Title: Protein content of the chromatin fraction from human HAP1 cells lacking BRCA1 and 53BP1 (1 to 223 of 9382)

HAP1 is a near-haploid human cell line derived from the chronic myeloid leukaemia line KBM-7. In these cells, BRCA1 and 53BP1 were both knocked out, a combination that models PARP inhibitor resistance through partial restoration of homologous recombination. The chromatin-bound fraction was prepared from nuclei of untreated cells by subcellular fractionation.

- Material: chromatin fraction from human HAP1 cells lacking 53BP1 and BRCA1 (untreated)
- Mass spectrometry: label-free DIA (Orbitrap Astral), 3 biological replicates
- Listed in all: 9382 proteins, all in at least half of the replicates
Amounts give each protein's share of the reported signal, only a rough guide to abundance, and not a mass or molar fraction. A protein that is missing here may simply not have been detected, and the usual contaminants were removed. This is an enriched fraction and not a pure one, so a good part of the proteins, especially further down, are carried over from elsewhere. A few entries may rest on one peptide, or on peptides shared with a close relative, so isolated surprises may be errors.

H2AX/H2AC21 (Histone H2AX): 5.4%, known location: nucleus and chromosome; H4C1 (Histone H4): 2.3%, known location: nucleus and chromosome; H2BC12L/H2BC5 (Histone H2B type F-S): 1.9%, known location: nucleus and chromosome; POTEF/ACTB/ACTG2/… (POTE ankyrin domain family member F): 1.7%, known location: cytoplasm and cell cortex; HNRNPA2B1 (Heterogeneous nuclear ribonucleoproteins A2/B1): 0.8%, known location: nucleus and nucleoplasm; HNRNPC (Heterogeneous nuclear ribonucleoproteins C1/C2): 0.78%, known location: nucleus; H3-3A/H3-7 (Histone H3.3): 0.66%, known location: nucleus and chromosome; HNRNPA1/HNRNPA1L2 (Heterogeneous nuclear ribonucleoprotein A1): 0.63%, known location: nucleus and cytoplasm; H2AC4/H2AC11/H2AC7/… (Histone H2A type 1-B/E): 0.59%, known location: nucleus and chromosome.
HSP90AB1 (Heat shock protein HSP 90-beta): 0.52%, known location: cytoplasm and melanosome; HSPA8/HSPA6/HSPA1L (Heat shock cognate 71 kDa protein): 0.48%, known location: cytoplasm and melanosome; NME1/NME2 (Nucleoside diphosphate kinase A): 0.48%, known location: cytoplasm and nucleus; HNRNPU (Heterogeneous nuclear ribonucleoprotein U): 0.47%, known location: nucleus and chromosome; PKM (Pyruvate kinase PKM): 0.46%, known location: cytoplasm and nucleus; HSPD1 (60 kDa heat shock protein, mitochondrial): 0.43%, known location: mitochondrion; H1-4/H1-3/H1-2/… (Histone H1.4): 0.4%, known location: nucleus and chromosome; ACTB (Actin, cytoplasmic 1): 0.35%, known location: cytoplasm and cytoskeleton; YWHAQ/YWHAB/SFN/… (14-3-3 protein theta): 0.34%, known location: cytoplasm.
EEF2/EFTUD2 (Elongation factor 2): 0.33%, known location: cytoplasm and nucleus; ENO1 (Alpha-enolase): 0.33%, known location: cytoplasm and cell membrane; RPS27A/UBA52 (Ubiquitin-ribosomal protein eS31 fusion protein): 0.32%, known location: cytoplasm and nucleus; H3-7 (Histone H3-7): 0.31%, known location: nucleus and chromosome; GSTP1 (Glutathione S-transferase P): 0.3%, known location: cytoplasm and mitochondrion; NCL (Nucleolin): 0.3%, known location: nucleus and nucleolus; TUBB/TUBB4B/TUBB3/… (Tubulin beta chain): 0.3%, known location: cytoplasm and cytoskeleton; RPL12 (Large ribosomal subunit protein uL11): 0.29%, known location: cytoplasm; HSP90AA1/HSP90AB1/HSP90AB2P (Heat shock protein HSP 90-alpha): 0.27%, known location: nucleus and cytoplasm.
PPIA (Peptidyl-prolyl cis-trans isomerase A): 0.27%, known location: cytoplasm and secreted; YWHAZ (14-3-3 protein zeta/delta): 0.27%, known location: cytoplasm and melanosome; TUBA4A/TUBA3E/TUBA1C (Tubulin alpha-4A chain): 0.27%, known location: cytoplasm and cytoskeleton; GAPDH (Glyceraldehyde-3-phosphate dehydrogenase): 0.27%, known location: cytoplasm and cytosol; HSPE1 (10 kDa heat shock protein, mitochondrial): 0.26%, known location: mitochondrion; PRDX2/PRDX1 (Peroxiredoxin-2): 0.25%, known location: cytoplasm; RPS8 (Small ribosomal subunit protein eS8): 0.24%, known location: cytoplasm and membrane; LDHA (L-lactate dehydrogenase A chain): 0.23%, known location: cytoplasm; RAN (GTP-binding nuclear protein Ran): 0.22%, known location: nucleus and cytoplasm.
SFPQ/NONO (Splicing factor, proline- and glutamine-rich): 0.22%, known location: nucleus and cytoplasm; DDX39A/DDX39B (ATP-dependent RNA helicase DDX39A): 0.22%, known location: nucleus and cytoplasm; RPL6 (Large ribosomal subunit protein eL6): 0.22%, known location: cytoplasm and cytosol; H2AZ1/H2AZ2 (Histone H2A.Z): 0.21%, known location: nucleus and chromosome; LDHB (L-lactate dehydrogenase B chain): 0.21%, known location: cytoplasm and mitochondrion; PGK1 (Phosphoglycerate kinase 1): 0.21%, known location: cytoplasm and cytosol; TUBA1C (Tubulin alpha-1C chain): 0.21%, known location: cytoplasm and cytoskeleton; ALDOA (Fructose-bisphosphate aldolase A): 0.19%, known location: cytoplasm and myofibril; H2BC26 (Histone H2B type 3-B): 0.19%, known location: nucleus and chromosome.
HNRNPK (Heterogeneous nuclear ribonucleoprotein K): 0.19%, known location: cytoplasm and nucleus; HNRNPDL (Heterogeneous nuclear ribonucleoprotein D-like): 0.19%, known location: nucleus and cytoplasm; HNRNPD (Heterogeneous nuclear ribonucleoprotein D0): 0.19%, known location: nucleus and cytoplasm; HNRNPA3 (Heterogeneous nuclear ribonucleoprotein A3): 0.19%, known location: nucleus; CCT8 (T-complex protein 1 subunit theta): 0.19%, known location: cytoplasm and cytoskeleton; HMGB1 (High mobility group protein B1): 0.19%, known location: nucleus and chromosome; PABPC1/PABPC1L/PABPC1L2A/… (Polyadenylate-binding protein 1): 0.18%, known location: cytoplasm and stress granule; RPS2 (Small ribosomal subunit protein uS5): 0.18%, known location: cytoplasm and nucleus; MDH2 (Malate dehydrogenase, mitochondrial): 0.18%, known location: mitochondrion.
RPL23A (Large ribosomal subunit protein uL23): 0.17%, known location: cytoplasm and nucleus; ANP32A (Acidic leucine-rich nuclear phosphoprotein 32 family member A): 0.17%, known location: nucleus and cytoplasm; HNRNPR/SYNCRIP (Heterogeneous nuclear ribonucleoprotein R): 0.17%, known location: nucleus and microsome; TPI1 (Triosephosphate isomerase): 0.17%, known location: cytoplasm; RPS20 (Small ribosomal subunit protein uS10): 0.16%, known location: cytoplasm; NPM1 (Nucleophosmin): 0.16%, known location: nucleus and nucleolus; RPSA (Small ribosomal subunit protein uS2): 0.16%, known location: cell membrane and cytoplasm; HNRNPH1/HNRNPF/HNRNPH2 (Heterogeneous nuclear ribonucleoprotein H): 0.16%, known location: nucleus and nucleoplasm; RBBP4 (Histone-binding protein RBBP4): 0.16%, known location: nucleus and chromosome.
PRDX1/PRDX4 (Peroxiredoxin-1): 0.16%, known location: cytoplasm and melanosome; H2AC11/H2AC7/H2AC18/… (Histone H2A type 1): 0.16%, known location: nucleus and chromosome; PCBP2 (Poly(rC)-binding protein 2): 0.16%, known location: nucleus and cytoplasm; CHAF1A (Chromatin assembly factor 1 subunit A): 0.16%, known location: nucleus; HSPA5 (Endoplasmic reticulum chaperone BiP): 0.15%, known location: endoplasmic reticulum and melanosome; SNRPB (Small nuclear ribonucleoprotein-associated proteins B and B'): 0.15%, known location: cytoplasm and cytosol; CS (Citrate synthase, mitochondrial): 0.15%, known location: mitochondrion; YWHAE (14-3-3 protein epsilon): 0.15%, known location: nucleus and cytoplasm; RPLP2 (Large ribosomal subunit protein P2): 0.15%.
HSPA6 (Heat shock 70 kDa protein 6): 0.15%; CFL1/CFL2 (Cofilin-1): 0.15%, known location: nucleus and cytoplasm; EIF4A1/EIF4A2 (Eukaryotic initiation factor 4A-I): 0.15%, known location: cytoplasm and perinuclear region; RPL7A (Large ribosomal subunit protein eL8): 0.15%, known location: cytoplasm; SFN (14-3-3 protein sigma): 0.15%, known location: cytoplasm and nucleus; RPS4X (Small ribosomal subunit protein eS4, X isoform): 0.15%, known location: cytoplasm and nucleus; RPS26 (Small ribosomal subunit protein eS26): 0.15%, known location: cytoplasm and cytosol; SET (Protein SET): 0.14%, known location: cytoplasm and cytosol; SRSF3 (Serine/arginine-rich splicing factor 3): 0.14%, known location: nucleus and cytoplasm.
PFN1 (Profilin-1): 0.14%, known location: cytoplasm and cytoskeleton; HSPA9 (Stress-70 protein, mitochondrial): 0.14%, known location: mitochondrion and nucleus; EEF1A1/EEF1A1P5 (Elongation factor 1-alpha 1): 0.14%, known location: cytoplasm and nucleus; HNRNPAB (Heterogeneous nuclear ribonucleoprotein A/B): 0.14%, known location: nucleus and cytoplasm; HNRNPL (Heterogeneous nuclear ribonucleoprotein L): 0.14%, known location: nucleus and nucleoplasm; KPNA2 (Importin subunit alpha-1): 0.14%, known location: cytoplasm and nucleus; RPS10 (Small ribosomal subunit protein eS10): 0.13%, known location: cytoplasm and nucleus; FBL (rRNA 2'-O-methyltransferase fibrillarin): 0.13%, known location: nucleus and nucleolus; MACROH2A1/MACROH2A2 (Core histone macro-H2A.1): 0.13%, known location: nucleus and chromosome.
RPL18 (Large ribosomal subunit protein eL18): 0.13%, known location: cytoplasm and cytosol; RPS16 (Small ribosomal subunit protein uS9): 0.13%, known location: cytoplasm and nucleus; RPS9 (Small ribosomal subunit protein uS4): 0.13%, known location: cytoplasm and nucleus; RPS7 (Small ribosomal subunit protein eS7): 0.13%, known location: cytoplasm and cytoskeleton; ILF2 (Interleukin enhancer-binding factor 2): 0.13%, known location: nucleus and nucleolus; RPS25 (Small ribosomal subunit protein eS25): 0.13%, known location: cytoplasm; H2AC21 (Histone H2A type 2-B): 0.13%, known location: nucleus and chromosome; EIF5A (Eukaryotic translation initiation factor 5A-1): 0.13%, known location: cytoplasm and nucleus; PRDX3 (Thioredoxin-dependent peroxide reductase, mitochondrial): 0.13%, known location: mitochondrion and cytoplasm.
RPS11 (Small ribosomal subunit protein uS17): 0.13%, known location: cytoplasm and nucleus; RBM3 (RNA-binding protein 3): 0.13%, known location: nucleus and cytoplasm; RPS23 (Small ribosomal subunit protein uS12): 0.13%, known location: cytoplasm and cytosol; TPM3/TPM2/TPM1/… (Tropomyosin alpha-3 chain): 0.13%, known location: cytoplasm and cytoskeleton; KHDRBS1 (KH domain-containing, RNA-binding, signal transduction-associated protein 1): 0.12%, known location: nucleus and cytoplasm; RPL26/RPL26L1 (Large ribosomal subunit protein uL24): 0.12%, known location: cytoplasm; SRSF2/SRSF8 (Serine/arginine-rich splicing factor 2): 0.12%, known location: nucleus and nucleoplasm; RBMXL2/RBMX/RBMXL3/… (RNA-binding motif protein, X-linked-like-2): 0.12%, known location: nucleus; PEBP1 (Phosphatidylethanolamine-binding protein 1): 0.12%, known location: cytoplasm.
PPIB (Peptidyl-prolyl cis-trans isomerase B): 0.12%, known location: virion and endoplasmic reticulum; RPL23 (Large ribosomal subunit protein uL14): 0.12%, known location: cytoplasm; RPS3 (Small ribosomal subunit protein uS3): 0.12%, known location: cytoplasm and nucleus; RPL31 (Large ribosomal subunit protein eL31): 0.12%, known location: cytoplasm; PPA1 (Inorganic pyrophosphatase): 0.12%, known location: cytoplasm; RPL4 (Large ribosomal subunit protein uL4): 0.12%, known location: cytoplasm; RPL10A (Large ribosomal subunit protein uL1): 0.12%, known location: cytoplasm; SNRPD1 (Small nuclear ribonucleoprotein Sm D1): 0.12%, known location: cytoplasm and cytosol; C1QBP (Complement component 1 Q subcomponent-binding protein, mitochondrial): 0.12%, known location: mitochondrion and nucleus.
NME2P1/NME2 (Putative nucleoside diphosphate kinase): 0.12%; RPL27 (Large ribosomal subunit protein eL27): 0.11%, known location: cytoplasm and cytosol; RPL27A (Large ribosomal subunit protein uL15): 0.11%, known location: cytoplasm; NONO (Non-POU domain-containing octamer-binding protein): 0.11%, known location: nucleus and nucleolus; RPS6 (Small ribosomal subunit protein eS6): 0.11%, known location: cytoplasm and nucleus; PTMA (Prothymosin alpha): 0.11%, known location: nucleus; PPA2 (Inorganic pyrophosphatase 2, mitochondrial): 0.11%, known location: mitochondrion; TKT (Transketolase): 0.11%; SLC25A5/SLC25A4/SLC25A6 (ADP/ATP translocase 2): 0.11%, known location: mitochondrion and membrane.
HNRNPM (Heterogeneous nuclear ribonucleoprotein M): 0.11%, known location: nucleus and nucleolus; HNRNPCL3/HNRNPCL1/HNRNPCL4 (Heterogeneous nuclear ribonucleoprotein C-like 3): 0.11%, known location: nucleus; EZR/MSN/RDX (Ezrin): 0.11%, known location: apical cell membrane and cell projection; ALYREF (THO complex subunit 4): 0.11%, known location: nucleus and cytoplasm; TUBB4A/TUBB/TUBB4B (Tubulin beta-4A chain): 0.11%, known location: cytoplasm and cytoskeleton; RBM8A (RNA-binding protein 8A): 0.11%, known location: nucleus and cytoplasm; PDIA3 (Protein disulfide-isomerase A3): 0.11%, known location: endoplasmic reticulum and melanosome; RPS3A (Small ribosomal subunit protein eS1): 0.11%, known location: cytoplasm and nucleus; RPL13 (Large ribosomal subunit protein eL13): 0.1%, known location: cytoplasm.
RPL29 (Large ribosomal subunit protein eL29): 0.1%, known location: cytoplasm; PCBP3/PCBP4/PCBP1/… (Poly(rC)-binding protein 3): 0.1%, known location: cytoplasm; GPI/SIX5 (Glucose-6-phosphate isomerase): 0.1%, known location: cytoplasm and secreted; HSP90AB4P (Putative heat shock protein HSP 90-beta 4): 0.1%, known location: cytoplasm; VCP (Transitional endoplasmic reticulum ATPase): 0.1%, known location: cytoplasm and cytosol; KPNB1 (Importin subunit beta-1): 0.099%, known location: cytoplasm and nucleus; RPL22 (Large ribosomal subunit protein eL22): 0.099%, known location: cytoplasm; SHMT2 (Serine hydroxymethyltransferase, mitochondrial): 0.099%, known location: mitochondrion and cytoplasm; RPL8 (Large ribosomal subunit protein uL2): 0.099%, known location: cytoplasm.
RPL7 (Large ribosomal subunit protein uL30): 0.097%, known location: cytoplasm; XRCC5 (X-ray repair cross-complementing protein 5): 0.097%, known location: nucleus and nucleolus; SRSF4/SRSF5/SRSF6 (Serine/arginine-rich splicing factor 4): 0.097%, known location: nucleus; PHGDH (D-3-phosphoglycerate dehydrogenase): 0.097%; SYNCRIP (Heterogeneous nuclear ribonucleoprotein Q): 0.096%, known location: cytoplasm and microsome; SNRPD3 (Small nuclear ribonucleoprotein Sm D3): 0.096%, known location: cytoplasm and cytosol; HMGN5 (High mobility group nucleosome-binding domain-containing protein 5): 0.096%, known location: nucleus; HSP90B1 (Endoplasmin): 0.096%, known location: endoplasmic reticulum and sarcoplasmic reticulum lumen; CCT4 (T-complex protein 1 subunit delta): 0.095%, known location: cytoplasm and melanosome.
UBA1 (Ubiquitin-like modifier-activating enzyme 1): 0.095%, known location: cytoplasm and mitochondrion; RPL11 (Large ribosomal subunit protein uL5): 0.094%, known location: nucleus and nucleolus; RPL35A (Large ribosomal subunit protein eL33): 0.093%, known location: cytoplasm; RPS18 (Small ribosomal subunit protein uS13): 0.092%, known location: cytoplasm; YBX1 (Y-box-binding protein 1): 0.092%, known location: cytoplasm and nucleus; RPS14 (Small ribosomal subunit protein uS11): 0.091%, known location: cytoplasm and nucleus; TMPO (Lamina-associated polypeptide 2, isoform alpha): 0.091%, known location: nucleus and chromosome; EIF4A3 (Eukaryotic initiation factor 4A-III): 0.091%, known location: nucleus and cytoplasm; SNRPG (Small nuclear ribonucleoprotein G): 0.09%, known location: cytoplasm and cytosol.
RACK1 (Small ribosomal subunit protein RACK1): 0.09%, known location: cell membrane and cytoplasm; FASN (Fatty acid synthase): 0.09%, known location: cytoplasm and melanosome; TOP2A/TOP2B (DNA topoisomerase 2-alpha): 0.09%, known location: cytoplasm and nucleus; LAMP2 (Lysosome-associated membrane glycoprotein 2): 0.089%, known location: lysosome and endosome membrane; CANX (Calnexin): 0.088%, known location: endoplasmic reticulum and mitochondrion; RBMX (RNA-binding motif protein, X chromosome): 0.088%, known location: nucleus; HSD17B10 (3-hydroxyacyl-CoA dehydrogenase type-2): 0.087%, known location: mitochondrion; PCNA (Proliferating cell nuclear antigen): 0.086%, known location: nucleus; PCBP1 (Poly(rC)-binding protein 1): 0.086%, known location: nucleus and cytoplasm.
RAB13/RAB15/RAB8A/… (Ras-related protein Rab-13): 0.086%, known location: cell membrane and cytoplasmic vesicle membrane; VIM (Vimentin): 0.085%, known location: cytoplasm and cytoskeleton; ELAVL1 (ELAV-like protein 1): 0.084%, known location: cytoplasm and nucleus; CDK1 (Cyclin-dependent kinase 1): 0.084%, known location: nucleus and cytoplasm; RPL10 (Large ribosomal subunit protein uL16): 0.083%, known location: cytoplasm; YBX3/YBX1/YBX2 (Y-box-binding protein 3): 0.083%, known location: cytoplasm and nucleus; HSPA1L (Heat shock 70 kDa protein 1-like): 0.083%; CCT2 (T-complex protein 1 subunit beta): 0.081%, known location: cytoplasm; HSPB1 (Heat shock protein beta-1): 0.081%, known location: cytoplasm and nucleus.
SNRPB2/SNRPA (U2 small nuclear ribonucleoprotein B''): 0.08%, known location: nucleus; CBX3 (Chromobox protein homolog 3): 0.08%, known location: nucleus; DDX5 (Probable ATP-dependent RNA helicase DDX5): 0.08%, known location: nucleus and nucleolus; RPL34 (Large ribosomal subunit protein eL34): 0.08%, known location: cytoplasm and cytosol; PARP1 (Poly [ADP-ribose] polymerase 1): 0.08%, known location: chromosome and nucleus; TUFM (Elongation factor Tu, mitochondrial): 0.08%, known location: mitochondrion; FKBP4 (Peptidyl-prolyl cis-trans isomerase FKBP4): 0.079%, known location: cytoplasm and cytosol; RPLP0 (Large ribosomal subunit protein uL10): 0.079%, known location: nucleus and cytoplasm; PDIA6 (Protein disulfide-isomerase A6): 0.079%, known location: endoplasmic reticulum and cell membrane.
EEF1G (Elongation factor 1-gamma): 0.078%; FSCN1 (Fascin): 0.078%, known location: cytoplasm and cytosol; RPL15 (Large ribosomal subunit protein eL15): 0.078%, known location: cytoplasm; MCM6 (DNA replication licensing factor MCM6): 0.078%, known location: nucleus and chromosome; CLIC1 (Chloride intracellular channel protein 1): 0.077%, known location: nucleus and cytoplasm; AHCY (Adenosylhomocysteinase): 0.077%, known location: cytoplasm and melanosome; PSMA1 (Proteasome subunit alpha type-1): 0.077%, known location: cytoplasm and nucleus; ILF3 (Interleukin enhancer-binding factor 3): 0.076%, known location: nucleus and nucleolus; GDI2 (Rab GDP dissociation inhibitor beta): 0.076%, known location: cytoplasm and membrane.
SRSF7 (Serine/arginine-rich splicing factor 7): 0.076%, known location: nucleus and cytoplasm; CKB (Creatine kinase B-type): 0.076%, known location: cytoplasm and cytosol; STMN1 (Stathmin): 0.075%, known location: cytoplasm and cytoskeleton; DDX21 (Nucleolar RNA helicase 2): 0.075%, known location: nucleus and nucleolus; ATP5F1A (ATP synthase F(1) complex subunit alpha, mitochondrial): 0.075%, known location: mitochondrion and cell membrane; RPS5 (Small ribosomal subunit protein uS7): 0.074%, known location: cytoplasm and nucleus; SSBP1 (Single-stranded DNA-binding protein, mitochondrial): 0.074%, known location: mitochondrion; MCM5 (DNA replication licensing factor MCM5): 0.074%, known location: nucleus and chromosome; MATR3 (Matrin-3): 0.074%, known location: nucleus.
LRRC59 (Leucine-rich repeat-containing protein 59): 0.074%, known location: microsome membrane and endoplasmic reticulum; STIP1 (Stress-induced-phosphoprotein 1): 0.074%, known location: cytoplasm and nucleus; PARK7 (Parkinson disease protein 7): 0.074%, known location: cell membrane and cytoplasm; UBE2N (Ubiquitin-conjugating enzyme E2 N): 0.073%, known location: nucleus and cytoplasm; SARNP (SAP domain-containing ribonucleoprotein): 0.073%, known location: nucleus; RPL3 (Large ribosomal subunit protein uL3): 0.073%, known location: nucleus and nucleolus; NUP93 (Nuclear pore complex protein Nup93): 0.073%, known location: nucleus and nuclear pore complex; RPS12 (Small ribosomal subunit protein eS12): 0.073%, known location: cytoplasm and nucleus; RPS28 (Small ribosomal subunit protein eS28): 0.072%, known location: cytoplasm and cytosol.
FLNA (Filamin-A): 0.071%, known location: cytoplasm and cell cortex; RPS17 (Small ribosomal subunit protein eS17): 0.071%, known location: cytoplasm and nucleus; RPL35 (Large ribosomal subunit protein uL29): 0.07%, known location: cytoplasm; RPS15A (Small ribosomal subunit protein uS8): 0.07%, known location: cytoplasm and nucleus; XRCC6 (X-ray repair cross-complementing protein 6): 0.07%, known location: nucleus and chromosome; GSTO1 (Glutathione S-transferase omega-1): 0.07%, known location: cytoplasm and cytosol; HNRNPH3 (Heterogeneous nuclear ribonucleoprotein H3): 0.07%, known location: nucleus.

Core histones lead the list, with H2AX, H4 and H2B at the top and H3.3, H2A.Z and linker H1 also high. RNA-binding hnRNPs (A2/B1, C, A1, U, K) are also prominent, which is typical of chromatin-associated material. Glycolytic enzymes, chaperones and tubulins are still detected, which points to some carryover of soluble proteins into this fraction.